## Translation initiation factor SUI1, putative (PF3D7_1243600), Plasmodium falciparum

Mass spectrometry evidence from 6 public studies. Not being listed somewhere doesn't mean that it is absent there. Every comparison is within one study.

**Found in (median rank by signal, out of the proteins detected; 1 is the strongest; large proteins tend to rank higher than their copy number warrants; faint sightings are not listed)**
• asexual blood stage (Plasmodium falciparum with Homo sapiens); no. 510 of 5900 (1 study)
• stage V gametocytes; no. 410 of 2300 (1 study)
• cultured cells; no. 900 of 3800 (2 studies, 440 to 1400)
• cultured cells (Plasmodium falciparum with Homo sapiens); no. 900 of 2500 (1 study)
• gametocytes; no. 1200 of 4300 (1 study)

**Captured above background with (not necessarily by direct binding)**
• PfAP2-P-3HA pull-down vs control pull-down [anti-HA immunoprecipitates from Plasmodium falciparum DiCre clone II3 parasites in human erythrocytes at 16 h post-invasion]: quantified only in PfAP2-P-3HA IP (n=3)